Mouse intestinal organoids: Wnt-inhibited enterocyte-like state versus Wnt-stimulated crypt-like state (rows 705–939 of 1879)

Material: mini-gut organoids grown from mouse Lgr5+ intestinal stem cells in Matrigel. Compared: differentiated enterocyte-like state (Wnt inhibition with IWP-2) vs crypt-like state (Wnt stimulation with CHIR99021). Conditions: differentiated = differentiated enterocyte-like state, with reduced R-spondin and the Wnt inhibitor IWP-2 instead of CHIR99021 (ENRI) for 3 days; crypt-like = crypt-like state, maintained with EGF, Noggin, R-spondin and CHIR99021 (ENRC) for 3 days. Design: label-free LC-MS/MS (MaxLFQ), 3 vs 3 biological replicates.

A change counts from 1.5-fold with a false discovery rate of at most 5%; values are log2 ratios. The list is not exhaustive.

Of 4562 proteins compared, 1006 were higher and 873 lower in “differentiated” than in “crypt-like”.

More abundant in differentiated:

| Symbol | Protein | Log2 fold change | Replicates agreeing | q |
| --- | --- | --- | --- | --- |
| Cd82 | CD82 antigen | +1.6 | 3/3 | 2e-06 |
| Mical1 | [F-actin]-monooxygenase MICAL1 | +1.6 | 3/3 | 4e-08 |
| Mvp | Major vault protein | +1.6 | 3/3 | 7e-09 |
| Pcbd2 | Pterin-4-alpha-carbinolamine dehydratase 2 | +1.6 | 3/3 | 1e-06 |
| Lgals2 | Galectin-2 | +1.6 | 3/3 | 1e-07 |
| Ghrl | Appetite-regulating hormone | +1.6 | 3/3 | 4e-05 |
| Myo7a | Unconventional myosin-VIIa | +1.6 | 3/3 | 2e-06 |
| Sytl2 | Synaptotagmin-like protein 2 | +1.6 | 3/3 | 0.0004 |
| Prkg2 | cGMP-dependent protein kinase 2 | +1.6 | 3/3 | 2e-06 |
| Cpt1a | Carnitine O-palmitoyltransferase 1, liver isoform | +1.6 | 3/3 | 2e-07 |
| Cdkn1b | Cyclin-dependent kinase inhibitor 1B | +1.6 | 3/3 | 3e-05 |
| Pank3 | Pantothenate kinase 3 | +1.6 | 3/3 | 1e-05 |
| Twf1 | Twinfilin-1 | +1.6 | 3/3 | 4e-08 |
| Rmdn1 | Regulator of microtubule dynamics protein 1 | +1.6 | 3/3 | 2e-06 |
| Ptpn6 | Tyrosine-protein phosphatase non-receptor type 6 | +1.6 | 3/3 | 7e-06 |
| Adgrg7 | Adhesion G-protein coupled receptor G7 | +1.6 | 3/3 | 3e-08 |
| Gstk1 | Glutathione S-transferase kappa 1 | +1.6 | 3/3 | 9e-08 |
| Epb41l3 | Band 4.1-like protein 3 | +1.6 | 3/3 | 9e-09 |
| Ddhd2 | Triacylglycerol hydrolase DDHD2 | +1.6 | 3/3 | 3e-05 |
| Pgm1 | Phosphoglucomutase-1 | +1.6 | 3/3 | 8e-09 |
| Slc25a20 | Mitochondrial carnitine/acylcarnitine carrier protein | +1.6 | 3/3 | 4e-08 |
| Ckmt1 | Creatine kinase U-type, mitochondrial | +1.6 | 3/3 | 9e-09 |
| Acbd5 | Acyl-CoA-binding domain-containing protein 5 | +1.6 | 3/3 | 4e-07 |
| Lgals3bp | Galectin-3-binding protein | +1.6 | 3/3 | 2e-08 |
| Sdcbp | Syntenin-1 | +1.6 | 3/3 | 8e-06 |
| Pter | N-acetyltaurine hydrolase | +1.6 | 3/3 | 7e-06 |
| Tmem205 | Transmembrane protein 205 | +1.6 | 3/3 | 5e-07 |
| Coro2a | Coronin-2A | +1.6 | 3/3 | 5e-08 |
| Erbb3 | Receptor tyrosine-protein kinase erbB-3 | +1.6 | 3/3 | 9e-06 |
| Cyp2c55 | Cytochrome P450 2C55 | +1.6 | 3/3 | 3e-08 |
| Mpp1 | 55 kDa erythrocyte membrane protein | +1.5 | 3/3 | 3e-08 |
| Ccs | Copper chaperone for superoxide dismutase | +1.5 | 3/3 | 5e-07 |
| Btd | Biotinidase | +1.5 | 3/3 | 0.0004 |
| Ccz1 | Vacuolar fusion protein CCZ1 homolog | +1.5 | 3/3 | 2e-05 |
| Dera | Deoxyribose-phosphate aldolase | +1.5 | 3/3 | 3e-08 |
| Acsl1 | Long-chain-fatty-acid--CoA ligase 1 | +1.5 | 3/3 | 1e-08 |
| Retreg2 | Reticulophagy regulator 2 | +1.5 | 3/3 | 0.0002 |
| Trim2 | Tripartite motif-containing protein 2 | +1.5 | 3/3 | 1e-05 |
| Decr2 | Peroxisomal 2,4-dienoyl-CoA reductase [(3E)-enoyl-CoA-producing] | +1.5 | 3/3 | 3e-07 |
| Bcl2l15 | Bcl-2-like protein 15 | +1.5 | 3/3 | 0.004 |
| Snx9 | Sorting nexin-9 | +1.5 | 3/3 | 8e-08 |
| Acad10 | Acyl-CoA dehydrogenase family member 10 | +1.5 | 3/3 | 2e-05 |
| Kyat1 | Kynurenine--oxoglutarate transaminase 1 | +1.5 | 3/3 | 3e-05 |
| Q91V76 | Ester hydrolase C11orf54 homolog | +1.5 | 3/3 | 5e-08 |
| Dcaf11 | DDB1- and CUL4-associated factor 11 | +1.5 | 3/3 | 0.003 |
| Akr1c18/Akr1c21/Akr1c6 | Aldo-keto reductase family 1 member C18 | +1.5 | 3/3 | 1e-05 |
| Fbp2 | Fructose-1,6-bisphosphatase isozyme 2 | +1.5 | 3/3 | 1e-08 |
| Iah1 | Isoamyl acetate-hydrolyzing esterase 1 homolog | +1.5 | 3/3 | 5e-05 |
| Nudt16 | U8 snoRNA-decapping enzyme | +1.5 | 3/3 | 1e-05 |
| Oat | Ornithine aminotransferase, mitochondrial | +1.5 | 3/3 | 1e-08 |
| Rmdn3 | Regulator of microtubule dynamics protein 3 | +1.5 | 3/3 | 2e-07 |
| Coro7 | Coronin-7 | +1.5 | 3/3 | 3e-07 |
| Sdsl | Serine dehydratase-like | +1.5 | 3/3 | 3e-07 |
| Eps8l3 | Epidermal growth factor receptor kinase substrate 8-like protein 3 | +1.5 | 3/3 | 1e-08 |
| Mettl15 | 12S rRNA N(4)-cytidine methyltransferase METTL15 | +1.5 | 2/2 | 0.0008 |
| Cd38 | ADP-ribosyl cyclase/cyclic ADP-ribose hydrolase 1 | +1.5 | 3/3 | 4e-06 |
| Nr3c1 | Glucocorticoid receptor | +1.5 | 3/3 | 1e-05 |
| Ifi27l2b | Interferon alpha-inducible protein 27-like protein 2B | +1.5 | 3/3 | 2e-06 |
| Numb | Protein numb homolog | +1.5 | 3/3 | 1e-06 |
| Slc67a1 | Solute carrier family 22 member 18 | +1.4 | 3/3 | 6e-06 |
| Chgb | Secretogranin-1 | +1.4 | 3/3 | 4e-07 |
| Scrn2 | Secernin-2 | +1.4 | 3/3 | 7e-07 |
| Gsto1 | Glutathione S-transferase omega-1 | +1.4 | 3/3 | 2e-08 |
| Naaa | N-acylethanolamine-hydrolyzing acid amidase | +1.4 | 3/3 | 2e-05 |
| Phyh | Phytanoyl-CoA dioxygenase, peroxisomal | +1.4 | 3/3 | 1e-06 |
| Smg1 | Serine/threonine-protein kinase SMG1 | +1.4 | 3/3 | 4e-06 |
| Abhd14b | Putative protein-lysine deacylase ABHD14B | +1.4 | 3/3 | 8e-07 |
| Insr | Insulin receptor | +1.4 | 3/3 | 0.0001 |
| Txndc17 | Thioredoxin domain-containing protein 17 | +1.4 | 3/3 | 3e-06 |
| Pex16 | Peroxisomal membrane protein PEX16 | +1.4 | 3/3 | 4e-07 |
| Cpt2 | Carnitine O-palmitoyltransferase 2, mitochondrial | +1.4 | 3/3 | 2e-08 |
| Mlycd | Malonyl-CoA decarboxylase, mitochondrial | +1.4 | 3/3 | 2e-05 |
| Aldh9a1 | 4-trimethylaminobutyraldehyde dehydrogenase | +1.4 | 3/3 | 2e-08 |
| Rnasel | 2-5A-dependent ribonuclease | +1.4 | 3/3 | 0.0001 |
| Odr4 | Protein odr-4 homolog | +1.4 | 3/3 | 5e-05 |
| Casp6 | Caspase-6 | +1.4 | 3/3 | 6e-05 |
| Sigirr | Single Ig IL-1-related receptor | +1.4 | 3/3 | 3e-06 |
| Sar1b | Small COPII coat GTPase SAR1B | +1.4 | 3/3 | 3e-08 |
| Glrx | Glutaredoxin-1 | +1.4 | 3/3 | 8e-06 |
| Ccdc134 | Coiled-coil domain-containing protein 134 | +1.4 | 3/3 | 2e-06 |
| Stom | Stomatin | +1.4 | 3/3 | 2e-05 |
| Pex11a | Peroxisomal membrane protein 11A | +1.4 | 3/3 | 0.0001 |
| Dglucy | D-glutamate cyclase, mitochondrial | +1.4 | 3/3 | 1e-06 |
| Olfm4 | Olfactomedin-4 | +1.4 | 3/3 | 2e-06 |
| Ggact | Gamma-glutamylaminecyclotransferase | +1.4 | 3/3 | 9e-06 |
| Akr1e2 | 1,5-anhydro-D-fructose reductase | +1.4 | 3/3 | 3e-07 |
| Gipc2 | PDZ domain-containing protein GIPC2 | +1.4 | 3/3 | 8e-08 |
| Arfgap3 | ADP-ribosylation factor GTPase-activating protein 3 | +1.4 | 3/3 | 3e-06 |
| Cpe | Carboxypeptidase E | +1.4 | 3/3 | 2e-05 |
| Parp4 | Protein mono-ADP-ribosyltransferase PARP4 | +1.4 | 3/3 | 0.001 |
| Pnpo | Pyridoxine-5'-phosphate oxidase | +1.4 | 3/3 | 2e-05 |
| Hsd17b4 | Peroxisomal multifunctional enzyme type 2 | +1.4 | 3/3 | 2e-08 |
| Acadl | Long-chain specific acyl-CoA dehydrogenase, mitochondrial | +1.3 | 3/3 | 6e-08 |
| Faah | Fatty-acid amide hydrolase 1 | +1.3 | 3/3 | 2e-05 |
| Hsdl2 | Hydroxysteroid dehydrogenase-like protein 2 | +1.3 | 3/3 | 2e-07 |
| Pdxk | Pyridoxal kinase | +1.3 | 3/3 | 1e-07 |
| Agmat | Guanidino acid hydrolase, mitochondrial | +1.3 | 3/3 | 5e-07 |
| Bco2 | Carotenoid-cleaving dioxygenase, mitochondrial | +1.3 | 3/3 | 6e-05 |
| Gstp1 | Glutathione S-transferase P 1 | +1.3 | 3/3 | 2e-08 |
| Frk | Tyrosine-protein kinase FRK | +1.3 | 3/3 | 2e-07 |
| Mtm1 | Myotubularin | +1.3 | 3/3 | 9e-06 |
| Slc4a7 | Sodium bicarbonate cotransporter 3 | +1.3 | 3/3 | 2e-06 |
| Mdh2 | Malate dehydrogenase, mitochondrial | +1.3 | 3/3 | 4e-08 |
| Tmem45b | Transmembrane protein 45B | +1.3 | 3/3 | 1e-05 |
| Por | NADPH--cytochrome P450 reductase | +1.3 | 3/3 | 2e-08 |
| Aldh1l1 | Cytosolic 10-formyltetrahydrofolate dehydrogenase | +1.3 | 3/3 | 2e-08 |
| Golga1 | Golgin subfamily A member 1 | +1.3 | 3/3 | 3e-05 |
| Pls1 | Plastin-1 | +1.3 | 3/3 | 4e-08 |
| Echdc2 | Enoyl-CoA hydratase domain-containing protein 2, mitochondrial | +1.3 | 3/3 | 7e-05 |
| Mocs1 | Molybdenum cofactor biosynthesis protein 1 | +1.3 | 3/3 | 6e-06 |
| Rbks | Ribokinase | +1.3 | 3/3 | 2e-05 |
| Mylk | Myosin light chain kinase, smooth muscle | +1.3 | 3/3 | 2e-06 |
| Sphk2 | Sphingosine kinase 2 | +1.3 | 3/3 | 4e-06 |
| Gsdmd | Gasdermin-D | +1.3 | 3/3 | 3e-07 |
| Fam3c | Protein FAM3C | +1.3 | 3/3 | 2e-06 |
| Cmpk1 | UMP-CMP kinase | +1.3 | 3/3 | 5e-08 |
| Arid2 | AT-rich interactive domain-containing protein 2 | +1.3 | 3/3 | 0.002 |
| Nat2 | Arylamine N-acetyltransferase 2 | +1.3 | 3/3 | 5e-06 |

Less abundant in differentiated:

| Gene name | Protein name | Log2 fold change | Replicates agreeing | q |
| --- | --- | --- | --- | --- |
| Xrcc1 | DNA repair protein XRCC1 | -1.2 | 3/3 | 0.0003 |
| Eed | Polycomb protein EED | -1.2 | 3/3 | 2e-05 |
| Nedd4 | E3 ubiquitin-protein ligase NEDD4 | -1.2 | 3/3 | 6e-07 |
| Uck2 | Uridine-cytidine kinase 2 | -1.2 | 3/3 | 0.0004 |
| Aqp1 | Aquaporin-1 | -1.2 | 3/3 | 2e-05 |
| Wbp4 | WW domain-binding protein 4 | -1.2 | 3/3 | 0.02 |
| Urb1 | Nucleolar pre-ribosomal-associated protein 1 | -1.2 | 3/3 | 0.0001 |
| Tuba4a | Tubulin alpha-4A chain | -1.2 | 3/3 | 3e-05 |
| Sfr1 | Swi5-dependent recombination DNA repair protein 1 homolog | -1.2 | 3/3 | 0.0002 |
| Far2 | Fatty acyl-CoA reductase 2 | -1.2 | 3/3 | 9e-05 |
| Ctdspl2 | CTD small phosphatase-like protein 2 | -1.2 | 3/3 | 3e-05 |
| Gtpbp4 | GTP-binding protein 4 | -1.2 | 3/3 | 4e-07 |
| Pcyox1l | Prenylcysteine oxidase 1-like | -1.2 | 3/3 | 5e-06 |
| Znf512 | Zinc finger protein 512 | -1.2 | 3/3 | 5e-05 |
| Farp1 | FERM, ARHGEF and pleckstrin domain-containing protein 1 | -1.2 | 3/3 | 2e-06 |
| Dnase1 | Deoxyribonuclease-1 | -1.2 | 3/3 | 0.009 |
| Jpt1 | Jupiter microtubule associated homolog 1 | -1.2 | 3/3 | 4e-05 |
| Baz1b | Tyrosine-protein kinase BAZ1B | -1.1 | 3/3 | 1e-07 |
| S100a14 | Protein S100-A14 | -1.1 | 3/3 | 2e-05 |
| P4ha1 | Prolyl 4-hydroxylase subunit alpha-1 | -1.1 | 3/3 | 2e-05 |
| Sdad1 | Protein SDA1 homolog | -1.1 | 3/3 | 0.008 |
| Ints10 | Integrator complex subunit 10 | -1.1 | 3/3 | 0.02 |
| Gatad2b | Transcriptional repressor p66-beta | -1.1 | 3/3 | 2e-05 |
| Abcc1 | Multidrug resistance-associated protein 1 | -1.1 | 3/3 | 0.0004 |
| Mettl16 | RNA N(6)-adenosine-methyltransferase METTL16 | -1.1 | 3/3 | 5e-05 |
| Ints11 | Integrator complex subunit 11 | -1.1 | 3/3 | 0.0002 |
| Pola2 | DNA polymerase alpha subunit B | -1.1 | 3/3 | 0.002 |
| Ttc9c | Tetratricopeptide repeat protein 9C | -1.1 | 3/3 | 0.0002 |
| Esf1 | ESF1 homolog | -1.1 | 3/3 | 8e-06 |
| Ezh2 | Histone-lysine N-methyltransferase EZH2 | -1.1 | 2/2 | 0.0007 |
| Pus10 | tRNA pseudouridine synthase Pus10 | -1.1 | 3/3 | 7e-05 |
| Reep4 | Receptor expression-enhancing protein 4 | -1.1 | 3/3 | 0.0002 |
| Morc3 | MORC family CW-type zinc finger protein 3 | -1.1 | 3/3 | 0.0004 |
| Nom1 | Nucleolar MIF4G domain-containing protein 1 | -1.1 | 3/3 | 0.0003 |
| Ylpm1 | YLP motif-containing protein 1 | -1.1 | 3/3 | 4e-06 |
| Srsf9 | Serine/arginine-rich splicing factor 9 | -1.1 | 3/3 | 2e-06 |
| Tex10 | Testis-expressed protein 10 | -1.1 | 3/3 | 2e-06 |
| Bop1 | Ribosome biogenesis protein BOP1 | -1.1 | 3/3 | 1e-06 |
| Nat10 | RNA cytidine acetyltransferase | -1.1 | 3/3 | 8e-08 |
| Nop9 | Nucleolar protein 9 | -1.1 | 3/3 | 3e-05 |
| Ctsh | Pro-cathepsin H | -1.1 | 3/3 | 0.0002 |
| Rbm3 | RNA-binding protein 3 | -1.1 | 3/3 | 7e-08 |
| Cnbp | CCHC-type zinc finger nucleic acid binding protein | -1.1 | 3/3 | 3e-06 |
| Npc1 | NPC intracellular cholesterol transporter 1 | -1.1 | 3/3 | 0.001 |
| Ncl | Nucleolin | -1.1 | 3/3 | 7e-08 |
| Foxp4 | Forkhead box protein P4 | -1.1 | 3/3 | 0.0001 |
| Mmp7 | Matrilysin | -1.1 | 3/3 | 2e-07 |
| Ddx31 | ATP-dependent DNA helicase DDX31 | -1.1 | 3/3 | 0.0007 |
| Pcsk9 | Proprotein convertase subtilisin/kexin type 9 | -1.1 | 3/3 | 0.0008 |
| Ccdc12 | Coiled-coil domain-containing protein 12 | -1.1 | 3/3 | 0.0002 |
| Lias | Lipoyl synthase, mitochondrial | -1.1 | 3/3 | 0.002 |
| Etv6 | Transcription factor ETV6 | -1.1 | 3/3 | 0.0002 |
| Mtf2 | Metal-response element-binding transcription factor 2 | -1.1 | 3/3 | 9e-05 |
| Gtf3c5 | General transcription factor 3C polypeptide 5 | -1.1 | 3/3 | 0.0006 |
| Riox2 | Ribosomal oxygenase 2 | -1.1 | 3/3 | 2e-05 |
| Ints12 | Integrator complex subunit 12 | -1.1 | 3/3 | 0.0009 |
| Mcrip1 | Mapk-regulated corepressor-interacting protein 1 | -1.1 | 3/3 | 0.003 |
| Hgh1 | Protein HGH1 homolog | -1.1 | 3/3 | 5e-05 |
| Adi1 | Acireductone dioxygenase | -1.1 | 3/3 | 5e-06 |
| Tubb2b | Tubulin beta-2B chain | -1.1 | 3/3 | 2e-05 |
| Pycr2 | Pyrroline-5-carboxylate reductase 2 | -1.1 | 3/3 | 6e-07 |
| Rsu1 | Ras suppressor protein 1 | -1.1 | 3/3 | 0.0001 |
| Tigar | Fructose-2,6-bisphosphatase TIGAR | -1.1 | 3/3 | 4e-05 |
| Tuba1c/Tuba8 | Tubulin alpha-1C chain | -1.1 | 3/3 | 7e-06 |
| Nasp | Nuclear autoantigenic sperm protein | -1.1 | 3/3 | 8e-08 |
| Exosc10 | Exosome complex component 10 | -1.1 | 3/3 | 1e-06 |
| Tead1/Tead3/Tead2/… | Transcriptional enhancer factor TEF-1 | -1.1 | 3/3 | 0.02 |
| Ccdc50 | Coiled-coil domain-containing protein 50 | -1.1 | 3/3 | 0.0002 |
| Rbmxl1 | RNA binding motif protein, X-linked-like-1 | -1.1 | 3/3 | 1e-07 |
| Mrpl32 | Large ribosomal subunit protein bL32m | -1.0 | 3/3 | 8e-05 |
| Gtf3c1 | General transcription factor 3C polypeptide 1 | -1.0 | 3/3 | 5e-05 |
| Msh6 | DNA mismatch repair protein Msh6 | -1.0 | 3/3 | 5e-07 |
| Tmpo | Lamina-associated polypeptide 2, isoforms alpha/zeta | -1.0 | 3/3 | 9e-08 |
| Dock9 | Dedicator of cytokinesis protein 9 | -1.0 | 3/3 | 0.0003 |
| Vrk2 | Serine/threonine-protein kinase VRK2 | -1.0 | 3/3 | 0.002 |
| Nle1 | Notchless protein homolog 1 | -1.0 | 3/3 | 5e-05 |
| Pld3 | 5'-3' exonuclease PLD3 | -1.0 | 3/3 | 3e-05 |
| Irf2bp2 | Interferon regulatory factor 2-binding protein 2 | -1.0 | 3/3 | 2e-06 |
| Cdc73 | Parafibromin | -1.0 | 3/3 | 0.0003 |
| Atp6ap2 | Renin receptor | -1.0 | 3/3 | 0.0007 |
| Pogz | Pogo transposable element with ZNF domain | -1.0 | 3/3 | 0.0003 |
| Fbl | rRNA 2'-O-methyltransferase fibrillarin | -1.0 | 3/3 | 1e-07 |
| Rbfox2/Rbfox1/Rbfox3 | RNA binding protein fox-1 homolog 2 | -1.0 | 3/3 | 0.0001 |
| Mrps18a | Large ribosomal subunit protein mL66 | -1.0 | 3/3 | 2e-05 |
| Qtrt1 | Queuine tRNA-ribosyltransferase catalytic subunit 1 | -1.0 | 3/3 | 2e-05 |
| Agps | Alkyldihydroxyacetonephosphate synthase, peroxisomal | -1.0 | 3/3 | 3e-07 |
| Fundc2 | FUN14 domain-containing protein 2 | -1.0 | 3/3 | 0.02 |
| Cmss1 | Protein CMSS1 | -1.0 | 3/3 | 0.002 |
| Smarcc1 | SWI/SNF complex subunit SMARCC1 | -1.0 | 3/3 | 6e-07 |
| Zyx | Zyxin | -1.0 | 3/3 | 4e-06 |
| Ncaph2 | Condensin-2 complex subunit H2 | -1.0 | 3/3 | 0.0007 |
| Itga2 | Integrin alpha-2 | -1.0 | 3/3 | 7e-07 |
| Ythdf1 | YTH domain-containing family protein 1 | -1.0 | 3/3 | 0.0002 |
| Aldh7a1 | Alpha-aminoadipic semialdehyde dehydrogenase | -1.0 | 3/3 | 0.0003 |
| Chrac1 | Chromatin accessibility complex protein 1 | -1.0 | 3/3 | 0.001 |
| Hmgb3 | High mobility group protein B3 | -1.0 | 3/3 | 3e-06 |
| Zmym2 | Zinc finger MYM-type protein 2 | -1.0 | 3/3 | 0.002 |
| Ppp1r1b | Protein phosphatase 1 regulatory subunit 1B | -1.0 | 3/3 | 5e-06 |
| Anxa5 | Annexin A5 | -1.0 | 3/3 | 1e-06 |
| Hsph1 | Heat shock protein 105 kDa | -1.0 | 3/3 | 1e-07 |
| Bod1l | Biorientation of chromosomes in cell division protein 1-like 1 | -1.0 | 3/3 | 0.0005 |
| Itgb4 | Integrin beta-4 | -1.0 | 3/3 | 4e-07 |
| Cdkn2aipnl | CDKN2AIP N-terminal-like protein | -1.0 | 3/3 | 7e-05 |
| Nop53 | Ribosome biogenesis protein NOP53 | -1.0 | 3/3 | 0.0006 |
| Srbd1 | S1 RNA-binding domain-containing protein 1 | -1.0 | 3/3 | 0.0004 |
| Cbx3 | Chromobox protein homolog 3 | -1.0 | 3/3 | 4e-07 |
| Nup50 | Nuclear pore complex protein Nup50 | -1.0 | 3/3 | 3e-06 |
| Stag1 | Cohesin subunit SA-1 | -1.0 | 3/3 | 4e-05 |
| Ncoa5 | Nuclear receptor coactivator 5 | -1.0 | 3/3 | 0.002 |
| Gart | Trifunctional purine biosynthetic protein adenosine-3 | -1.0 | 3/3 | 1e-07 |
| Nsun2 | RNA cytosine C(5)-methyltransferase NSUN2 | -1.0 | 3/3 | 1e-07 |
| Msi2 | RNA-binding protein Musashi homolog 2 | -1.0 | 3/3 | 4e-06 |
| Nop56 | Nucleolar protein 56 | -1.0 | 3/3 | 1e-07 |
| Smarca5 | SWI/SNF-related matrix-associated actin-dependent regulator of chromatin subfamily A member 5 | -1.0 | 3/3 | 2e-07 |
| Ppp1r2 | Protein phosphatase inhibitor 2 | -1.0 | 3/3 | 7e-05 |
| Lrrfip1 | Leucine-rich repeat flightless-interacting protein 1 | -1.0 | 3/3 | 7e-06 |
| Raly | RNA-binding protein Raly | -1.0 | 3/3 | 1e-07 |